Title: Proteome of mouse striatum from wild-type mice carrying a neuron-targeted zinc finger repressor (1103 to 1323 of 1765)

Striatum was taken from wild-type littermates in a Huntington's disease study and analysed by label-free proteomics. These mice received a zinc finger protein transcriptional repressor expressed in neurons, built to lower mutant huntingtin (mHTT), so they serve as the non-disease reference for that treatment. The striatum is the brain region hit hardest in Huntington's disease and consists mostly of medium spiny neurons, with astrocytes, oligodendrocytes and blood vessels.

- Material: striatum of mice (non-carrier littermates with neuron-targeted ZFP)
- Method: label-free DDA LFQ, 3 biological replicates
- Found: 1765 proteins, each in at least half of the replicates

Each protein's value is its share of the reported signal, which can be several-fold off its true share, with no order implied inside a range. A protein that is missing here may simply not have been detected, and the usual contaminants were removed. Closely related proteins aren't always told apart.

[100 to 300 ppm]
Gene name	Protein id	Description
Aco1	P28271	Cytoplasmic aconitate hydratase
Acot9/Acot10	Q9R0X4	Acyl-coenzyme A thioesterase 9, mitochondrial
Acsbg1	Q99PU5	Long-chain-fatty-acid--CoA ligase ACSBG1
Acsf2	Q8VCW8	Medium-chain acyl-CoA ligase ACSF2, mitochondrial
Adgrl1	Q80TR1	Adhesion G protein-coupled receptor L1
Ado	Q6PDY2	2-aminoethanethiol dioxygenase
Alyref	O08583	THO complex subunit 4
Ap3d1	O54774	AP-3 complex subunit delta-1
Bphl	Q8R164	Serine hydrolase BPHL
Brk1	Q91VR8	Protein BRICK1
Cacnb4	Q8R0S4	Voltage-dependent L-type calcium channel subunit beta-4
Cask	O70589	Peripheral plasma membrane protein CASK
Chtop	Q9CY57	Chromatin target of PRMT1 protein
Cops4	O88544	COP9 signalosome complex subunit 4
Coro7	Q9D2V7	Coronin-7
Cox7a2l	Q61387	Cytochrome c oxidase subunit 7A2-like, mitochondrial
Cpe	Q00493	Carboxypeptidase E
Cplx1	P63040	Complexin-1
Cpne5	Q8JZW4	Copine-5
Cyb5b	Q9CQX2	Cytochrome b5 type B
Cyria	Q8BHZ0	CYFIP-related Rac1 interactor A
Dtna	Q9D2N4	Dystrobrevin alpha
Eif1	P48024	Eukaryotic translation initiation factor 1
Elfn2	Q68FM6	Protein phosphatase 1 regulatory subunit 29
Ezr	P26040	Ezrin
Fah	P35505	Fumarylacetoacetase
Fahd2a	Q3TC72	Oxaloacetate tautomerase Fahd2a, mitochondrial
Fam136a	Q9CR98	Protein FAM136A
Fbl	P35550	rRNA 2'-O-methyltransferase fibrillarin
Gabarapl2	P60521	Gamma-aminobutyric acid receptor-associated protein-like 2
Gclc	P97494	Glutamate--cysteine ligase catalytic subunit
Gps1	Q99LD4	COP9 signalosome complex subunit 1
Hnrnpdl	Q9Z130	Heterogeneous nuclear ribonucleoprotein D-like
Hspa2	P17156	Heat shock-related 70 kDa protein 2
Inpp4a	Q9EPW0	Inositol polyphosphate-4-phosphatase type I A
Jpt1	P97825	Jupiter microtubule associated homolog 1
Lta4h	P24527	Leukotriene A-4 hydrolase
Map7d2	A2AG50	MAP7 domain-containing protein 2
Mob4	Q6PEB6	MOB-like protein phocein
Mtfr1l	Q9CWE0	Mitochondrial fission regulator 1-like
Necab2	Q91ZP9	N-terminal EF-hand calcium-binding protein 2
Nrn1	Q8CFV4	Neuritin
Nt5c	Q9JM14	5'(3')-deoxyribonucleotidase, cytosolic type
Pak3	Q61036	Serine/threonine-protein kinase PAK 3
Pcca	Q91ZA3	Propionyl-CoA carboxylase alpha chain, mitochondrial
Pccb	Q99MN9	Propionyl-CoA carboxylase beta chain, mitochondrial
Pdcd5	P56812	Programmed cell death protein 5
Penk	P22005	Proenkephalin-A
Pgd	Q9DCD0	6-phosphogluconate dehydrogenase, decarboxylating
Pmpca	Q9DC61	Mitochondrial-processing peptidase subunit alpha
Ppif	Q99KR7	Peptidyl-prolyl cis-trans isomerase F, mitochondrial
Prkar1a	Q9DBC7	cAMP-dependent protein kinase type I-alpha regulatory subunit
Prrt3	Q6PE13	Proline-rich transmembrane protein 3
Psmb1	O09061	Proteasome subunit beta type-1
Rab3c	P62823	Ras-related protein Rab-3C
Sacm1l	Q9EP69	Phosphatidylinositol-3-phosphatase SAC1
Sarnp	Q9D1J3	SAP domain-containing ribonucleoprotein
Slc25a46	Q9CQS4	Mitochondrial outer membrane protein SLC25A46
Snd1	Q78PY7	Staphylococcal nuclease domain-containing protein 1
Snx2	Q9CWK8	Sorting nexin-2
Ssb	P32067	Lupus La protein homolog
Sst	P60041	Somatostatin
Strap	Q9Z1Z2	Serine-threonine kinase receptor-associated protein
Sv2c	Q69ZS6	Synaptic vesicle glycoprotein 2C
Ube2d3	P61079	Ubiquitin-conjugating enzyme E2 D3
Ube2i	P63280	SUMO-conjugating enzyme UBC9
Ube2o	Q6ZPJ3	(E3-independent) E2 ubiquitin-conjugating enzyme UBE2O
Wipf3	P0C7L0	WAS/WASL-interacting protein family member 3

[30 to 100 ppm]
Gene name	Accession	Name
Ablim1	Q8K4G5	Actin-binding LIM protein 1
Abr	Q5SSL4	Active breakpoint cluster region-related protein
Acadm	P45952	Medium-chain specific acyl-CoA dehydrogenase, mitochondrial
Acot2	Q9QYR9	Acyl-coenzyme A thioesterase 2, mitochondrial
Acsl6	Q91WC3	Long-chain-fatty-acid--CoA ligase 6
Adam10	O35598	Disintegrin and metalloproteinase domain-containing protein 10
Adss1	P28650	Adenylosuccinate synthetase isozyme 1
Agap3	Q8VHH5	Arf-GAP with GTPase, ANK repeat and PH domain-containing protein 3
Agfg1	Q8K2K6	Arf-GAP domain and FG repeat-containing protein 1
Ajm1	A2AJA9	Apical junction component 1 homolog
Ak3	Q9WTP7	GTP:AMP phosphotransferase AK3, mitochondrial
Ak4	Q9WUR9	Adenylate kinase 4, mitochondrial
Apod	P51910	Apolipoprotein D
Arhgap1	Q5FWK3	Rho GTPase-activating protein 1
Arhgap23	Q69ZH9	Rho GTPase-activating protein 23
Arhgap32	Q811P8	Rho GTPase-activating protein 32
Arrb1	Q8BWG8	Beta-arrestin-1
Atat1	Q8K341	Alpha-tubulin N-acetyltransferase 1
Atp1b3	P97370	Sodium/potassium-transporting ATPase subunit beta-3
Atp5f1e	P56382	ATP synthase F(1) complex subunit epsilon, mitochondrial
Atp8a1	P70704	Phospholipid-transporting ATPase IA
Bcas3	Q8CCN5	BCAS3 microtubule associated cell migration factor
Bpnt1	Q9Z0S1	3'(2'),5'-bisphosphate nucleotidase 1
Cacna2d3	Q9Z1L5	Voltage-dependent calcium channel subunit alpha-2/delta-3
Cacnb1	Q8R3Z5	Voltage-dependent L-type calcium channel subunit beta-1
Cacng8	Q8VHW2	Voltage-dependent calcium channel gamma-8 subunit
Cadm1	Q8R5M8	Cell adhesion molecule 1
Camkk2	Q8C078	Calcium/calmodulin-dependent protein kinase kinase 2
Cars1	Q9ER72	Cysteine--tRNA ligase, cytoplasmic
Clec2l	P0C7M9	C-type lectin domain family 2 member L
Clip2	Q9Z0H8	CAP-Gly domain-containing linker protein 2
Clu	Q06890	Clusterin
Cnbp	P53996	CCHC-type zinc finger nucleic acid binding protein
Cntfr	O88507	Ciliary neurotrophic factor receptor subunit alpha
Cntnap1	O54991	Contactin-associated protein 1
Cryz	P47199	Quinone oxidoreductase
Csnk2a2	O54833	Casein kinase II subunit alpha'
Cttnbp2	B9EJA2	Cortactin-binding protein 2
Cyb5a	P56395	Cytochrome b5
Cyld	Q80TQ2	Ubiquitin carboxyl-terminal hydrolase CYLD
Dbt	P53395	Lipoamide acyltransferase component of branched-chain alpha-keto acid dehydrogenase complex, mitochondrial
Ddc	O88533	Aromatic-L-amino-acid decarboxylase
Ddx17	Q501J6	Probable ATP-dependent RNA helicase DDX17
Ddx39b	Q9Z1N5	Spliceosome RNA helicase Ddx39b
Ddx3x/D1Pas1	Q62167	ATP-dependent RNA helicase DDX3X
Ddx6	P54823	Probable ATP-dependent RNA helicase DDX6
Dhx9	O70133	ATP-dependent RNA helicase A
Dlgap2	Q8BJ42	Disks large-associated protein 2
Dlgap4	B1AZP2	Disks large-associated protein 4
Dync1i2	O88487	Cytoplasmic dynein 1 intermediate chain 2
Dync1li2	Q6PDL0	Cytoplasmic dynein 1 light intermediate chain 2
Eci2	Q9WUR2	Enoyl-CoA delta isomerase 2
Ehd1	Q9WVK4	EH domain-containing protein 1
Eif3g	Q9Z1D1	Eukaryotic translation initiation factor 3 subunit G
Eif4g1	Q6NZJ6	Eukaryotic translation initiation factor 4 gamma 1
Eif4g2	Q62448	Eukaryotic translation initiation factor 4 gamma 2
Erc2	Q6PH08	ERC protein 2
Exog	Q8C163	Nuclease EXOG, mitochondrial
Fam131b	Q3TY60	Protein FAM131B
Farsb	Q9WUA2	Phenylalanine--tRNA ligase beta subunit
Fbxo41	Q6NS60	F-box only protein 41
Fkbp4	P30416	Peptidyl-prolyl cis-trans isomerase FKBP4
Get3	O54984	ATPase GET3
Glrx	Q9QUH0	Glutaredoxin-1
Gmps	Q3THK7	GMP synthase [glutamine-hydrolyzing]
Gnai1	B2RSH2	Guanine nucleotide-binding protein G(i) subunit alpha-1
Gprin3	Q8BWS5	G protein-regulated inducer of neurite outgrowth 3
Gpx4	O70325	Phospholipid hydroperoxide glutathione peroxidase GPX4
Grin1	P35438	Glutamate receptor ionotropic, NMDA 1
Hdac6	Q9Z2V5	Protein deacetylase HDAC6
Hdhd2	Q3UGR5	Haloacid dehalogenase-like hydrolase domain-containing protein 2
Hgs	Q99LI8	Hepatocyte growth factor-regulated tyrosine kinase substrate
Hnrnpll	Q921F4	Heterogeneous nuclear ribonucleoprotein L-like
Hnrnpul2	Q00PI9	Heterogeneous nuclear ribonucleoprotein U-like protein 2
Hsd17b10	O08756	3-hydroxyacyl-CoA dehydrogenase type-2
Igsf21	Q7TNR6	Immunoglobulin superfamily member 21
Inf2	Q0GNC1	Inverted formin-2
Iqsec2	Q5DU25	IQ motif and SEC7 domain-containing protein 2
Itm2c	Q91VK4	Integral membrane protein 2C
Itsn1	Q9Z0R4	Intersectin-1
Kcna1/Kcna3	P16388	Potassium voltage-gated channel subfamily A member 1
Kif2a	P28740	Kinesin-like protein KIF2A
Lgalsl	Q8VED9	Galectin-related protein
Lin7b	O88951	Protein lin-7 homolog B
Lrp1	Q91ZX7	Prolow-density lipoprotein receptor-related protein 1
Lrpprc	Q6PB66	Leucine-rich PPR motif-containing protein, mitochondrial
Mars1	Q68FL6	Methionine--tRNA ligase, cytoplasmic
Mgll	O35678	Monoglyceride lipase
Mlf2	Q99KX1	Myeloid leukemia factor 2
Mmut	P16332	Methylmalonyl-CoA mutase, mitochondrial
Mpst	Q99J99	3-mercaptopyruvate sulfurtransferase
Mtcl3	Q6NZL0	Microtubule cross-linking factor 3
Mtmr1	Q9Z2C4	Phosphatidylinositol-3-phosphate phosphatase MTMR1
Myo1d	Q5SYD0	Unconventional myosin-Id
Nae1	Q8VBW6	NEDD8-activating enzyme E1 regulatory subunit
Nap1l4	Q78ZA7	Nucleosome assembly protein 1-like 4
Nars1	Q8BP47	Asparagine--tRNA ligase, cytoplasmic
Necab1	Q8BG18	N-terminal EF-hand calcium-binding protein 1
Nlgn2	Q69ZK9	Neuroligin-2
Ntrk2	P15209	BDNF/NT-3 growth factors receptor
Pafah1b1	P63005	Platelet-activating factor acetylhydrolase IB subunit beta
Pak2	Q8CIN4	Serine/threonine-protein kinase PAK 2
Pdlim5	Q8CI51	PDZ and LIM domain protein 5
Pea15	Q62048	Astrocytic phosphoprotein PEA-15
Pgls	Q9CQ60	6-phosphogluconolactonase
Pitpnm1	O35954	Membrane-associated phosphatidylinositol transfer protein 1
Pld3	O35405	5'-3' exonuclease PLD3
Ppp5c	Q60676	Serine/threonine-protein phosphatase 5
Prkar2a	P12367	cAMP-dependent protein kinase type II-alpha regulatory subunit
Prpf19	Q99KP6	Pre-mRNA-processing factor 19
Psma5	Q9Z2U1	Proteasome subunit alpha type-5
Psmc1	P62192	26S proteasome regulatory subunit 4
Ptbp2	Q91Z31	Polypyrimidine tract-binding protein 2
Ptpn11	P35235	Tyrosine-protein phosphatase non-receptor type 11
Ptprd	Q64487	Receptor-type tyrosine-protein phosphatase delta
Pzp	Q61838	Pregnancy zone protein
Rab3gap2	Q8BMG7	Rab3 GTPase-activating protein non-catalytic subunit
Rab5b	P61021	Ras-related protein Rab-5B
Rapgef2	Q8CHG7	Rap guanine nucleotide exchange factor 2
Rbm3	O89086	RNA-binding protein 3
Rhot1	Q8BG51	Mitochondrial Rho GTPase 1
Rims1	Q99NE5	Regulating synaptic membrane exocytosis protein 1
Rplp2	P99027	Large ribosomal subunit protein P2
Rpn1	Q91YQ5	Dolichyl-diphosphooligosaccharide--protein glycosyltransferase subunit 1
Rps12	P63323	Small ribosomal subunit protein eS12
Rps18	P62270	Small ribosomal subunit protein uS13
Rps3	P62908	Small ribosomal subunit protein uS3
Setd7	Q8VHL1	Histone-lysine N-methyltransferase SETD7
Sfxn5	Q925N0	Sideroflexin-5
Sgta	Q8BJU0	Small glutamine-rich tetratricopeptide repeat-containing protein alpha
Sh3gl3	Q62421	Endophilin-A3
Slc12a2	P55012	Solute carrier family 12 member 2
Slc6a3	Q61327	Sodium-dependent dopamine transporter
Slk	O54988	STE20-like serine/threonine-protein kinase
Snta1	Q61234	Alpha-1-syntrophin
Snx27	Q3UHD6	Sorting nexin-27
Snx6	Q6P8X1	Sorting nexin-6
Sorbs1	Q62417	Sorbin and SH3 domain-containing protein 1
Srgap3	Q812A2	SLIT-ROBO Rho GTPase-activating protein 3
Strn4	P58404	Striatin-4
Stxbp5	Q8K400	Syntaxin-binding protein 5
Syn3	Q8JZP2	Synapsin-3
Them4	Q3UUI3	Acyl-coenzyme A thioesterase THEM4
Thop1	Q8C1A5	Thimet oligopeptidase
Tjp1	P39447	Tight junction protein 1
Tollip	Q9QZ06	Toll-interacting protein
Trim9	Q8C7M3	E3 ubiquitin-protein ligase TRIM9
Tst	P52196	Thiosulfate sulfurtransferase
Ttc7b	E9Q6P5	Tetratricopeptide repeat protein 7B
Vars1	Q9Z1Q9	Valine--tRNA ligase
Wasl	Q91YD9	Actin nucleation-promoting factor WASL
Wdr13	Q91V09	WD repeat-containing protein 13
Wdr7	Q920I9	WD repeat-containing protein 7